== Slc39a4 Zinc transporter ZIP4, Mus musculus [Q78IQ7] ==

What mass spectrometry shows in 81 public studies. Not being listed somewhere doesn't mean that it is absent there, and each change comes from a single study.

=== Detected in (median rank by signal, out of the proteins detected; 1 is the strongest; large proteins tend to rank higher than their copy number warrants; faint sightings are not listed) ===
- γδT17 cells [#1200 of 6100 (1 study)]
- feces (microbial community with Mus musculus) [#440 of 750 (1 study)]
- Hepa 1-6 cells [#1700 of 6100 (2 studies, 1500 to 1800)]
- small intestine epithelium [#1600 of 4900 (1 study)]
- cecal contents (microbial community with Mus musculus) [#990 of 1800 (1 study)]
- blastocyst [#1500 of 3100 (2 studies, 1300 to 1600)]
- brain endothelial cells [#2000 of 5800 (2 studies, 1000 to 3000)]
- lung [#2200 of 6300 (10 studies, middle half 2000 to 3000)]
- pancreatic cancer cells [#2700 of 7100 (1 study)]
- hepatoma cells [#2900 of 8600 (1 study)]
- alveolar type 2 cells [#2000 of 3700 (1 study)]
- 8-cell embryo [#1600 of 2400 (1 study)]
- colon epithelial cells [#2900 of 6800 (3 studies, 2700 to 4500)]
- intestinal epithelial cells [#3200 of 7300 (1 study)]
- colon epithelium (Mus musculus with Citrobacter rodentium) [#3200 of 6300 (1 study)]
- ileum [#3200 of 6100 (1 study)]
- intestine [#3700 of 7800 (2 studies, 2600 to 4800)]
- embryonic stem cells [#3200 of 5900 (6 studies, 1800 to 5400)]
- liver [#3600 of 5900 (16 studies, middle half 3100 to 3900)]
- Ba/F3 cells [#3600 of 5700 (1 study)]
- proximal colon [#3700 of 5900 (1 study)]
- distal colon [#3700 of 6000 (1 study)]
- hepatocytes [#4000 of 7100 (2 studies, 3400 to 4700)]
- CGR8 cells [#4100 of 6000 (1 study)]
- small intestine [#4500 of 6900 (1 study)]
- colon [#5300 of 8200 (4 studies, 2000 to 7000)]

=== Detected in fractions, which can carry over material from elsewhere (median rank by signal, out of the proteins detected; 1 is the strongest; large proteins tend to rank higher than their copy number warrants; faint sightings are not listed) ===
- lung, extracellular vesicles [#280 of 2600 (1 study)]

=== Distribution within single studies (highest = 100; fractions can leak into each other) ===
- fractions of 4T1 cells: motile vesicles 100, small extracellular vesicles 31, 2800 g pellet 22, blebbisomes 17, down to large extracellular vesicles 16

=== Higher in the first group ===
- mouse oocytes and preimplantation embryos; 8-cell embryo vs 4-cell embryo: quantified only in 8-cell (n=3)
- blastocysts from C57BL/6J female x PWK/PhJ male mice, cultured in vitro from 8-cell embryos vs full-grown oocytes of C57BL/6J female mice; blastocyst vs full-grown oocyte: quantified only in Blastocyst (n=2)
- cultured Kras-driven mouse cancer cells (PMXS vector control line); 24 h starvation vs untreated: 1.6-fold (n=3)
- primary CD4+ T cells from mice transduced with a Foxk1 vector vs primary CD4+ T cells from mice transduced with an empty vector; FOXK1 overexpression vs empty vector, non-stimulated: 2.3-fold (n=4)
- primary CD4+ T cells from mice transduced with a Foxk1 vector vs primary CD4+ T cells from mice transduced with an empty vector; FOXK1 overexpression vs empty vector, both activated with CD3/CD28 for 24 h: 2.6-fold (n=4)
- primary CD4+ T cells from mice transduced with a Foxk1 vector vs primary CD4+ T cells from mice transduced with an empty vector; FOXK1 overexpression vs empty vector, both activated with CD3/CD28 for 48 h: 2.8-fold (n=4)
- primary CD4+ T cells from mice transduced with an empty vector; CD3/CD28 activation for 24 h vs non-stimulated, empty vector: 2.1-fold (n=4)
- primary CD4+ T cells from mice transduced with an empty vector; CD3/CD28 activation for 48 h vs non-stimulated, empty vector: 2.8-fold (n=4)
- isolated colonic epithelial cells of mice; epithelial Dhps deletion vs floxed control, both infected with Citrobacter rodentium: 2.7-fold (n=3)
- EpCAM+ colonic epithelial cells sorted from distal colon of C57BL/6 mice; wild-type C. rodentium-attached cells (6 dpi) vs uninfected: 1.8-fold (n=3)
- EpCAM+ colonic epithelial cells sorted from distal colon of C57BL/6 mice; CRM12 C. rodentium-attached cells (6 dpi) vs uninfected: 1.6-fold (n=3)
- mouse embryonic stem cells (E14TG2a) differentiated towards epiblast-like cells; 48 h of epiblast-like cell induction vs untreated: 2.4-fold (n=4)
- mouse CCE embryonic stem cells; wild-type LSD1 rescue vs Lsd1 knockout: 1.4-fold (n=4)
- liver of mice fed a choline-deficient, L-amino acid-defined, high-fat diet; CGI-58 ASO vs control ASO, both on CDAHFD: 2.2-fold (n=6)
- livers of adult female mice after 24 h fasting; hepatocyte Tsc1 knockout with RagA GTP vs wild type: 1.5-fold (n=4)
- liver of mice; advanced NASH (fibrotic) vs normal: 2.1-fold (n=8)
- liver of aged male C57BL/6J mice; polypharmacy vs untreated control: 3.4-fold (n=8)
- peptidisc membrane protein library from liver of mice; high-fat diet with ethanol in drinking water vs untreated: 3.4-fold (n=3)
- cytoplasmic fraction of livers from 3-month-old C57BL/6 mice; hepatocyte-specific Atg7 knockout vs control: 22-fold
- cytoplasmic fraction of livers from 3-month-old C57BL/6 mice; hepatocyte Atg7 knockout with p62 S351A vs control: 11-fold
- cultured primary mouse mast cells; IgE and IL-33 vs untreated: quantified only in IgE + IL-33 (n=4)
- cultured primary mouse mast cells; IL-4 and IL-33 vs untreated: quantified only in IL-4 + IL-33 (n=4)
- cultured primary mouse mast cells; IgE, IL-4 and IL-33 vs untreated: quantified only in IgE + IL-4 + IL-33 (n=4)
- proximal colon of mice; treated vs untreated: 1.7-fold (n=8)

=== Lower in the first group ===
- bronchoalveolar lavage fluid of mice; LPS (48 h) vs unchallenged, wild type mice: 2.3-fold
- bronchoalveolar lavage fluid of mice; LPS (48 h) vs unchallenged, mannose receptor knockout mice: 2.1-fold
- mouse CCE embryonic stem cells; Lsd1 knockout vs wild type: 1.4-fold (n=4)
- mouse embryonic stem cell-derived gastruloids; 96 h vs 0 h: 2.5-fold (n=3)
- liver of mice; liver-specific Lonp1 knockout vs wild type: 1.7-fold (n=3)
- cytoplasmic fraction of livers from 3-month-old C57BL/6 mice; p62 T352A knock-in vs p62 wild type, both with hepatocyte Atg7 knockout: 17-fold
- liver of mice; treadmill exercise training vs sedentary, both on a high-fat diet: 1.6-fold (n=8)
- lung tissue of mice; bleomycin vs saline, in Vcan heterozygous mice: 1.6-fold (n=3)
- lung of adult C57BL/6J mice; bleomycin (21 days) vs PBS, in wild type: 1.4-fold (n=3)
- conditioned medium of cultured pancreatic cancer cells derived from KPCP mouse tumors; BB94 vs DMSO: 3.3-fold (n=3)

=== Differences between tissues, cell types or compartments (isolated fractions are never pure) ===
- extracellular vesicles from mouse 4T1 breast cancer cells; MoVes vs small EVs: 3.7-fold higher (n=3)
- extracellular vesicles from mouse 4T1 breast cancer cells; MoVes vs large EVs: 5.3-fold higher (n=3)
- Mus musculus; villi vs crypts, both pair-fed: 2.3-fold higher (n=7)
- Mus musculus; Lgr5-high cells vs Lgr5-low cells: 2.3-fold lower (n=12)
- Mus musculus nuclear extract; lung vs liver, ZT7: 13-fold higher (n=3)
- Mus musculus nuclear extract; lung vs liver, ZT10: 5.6-fold higher (n=3)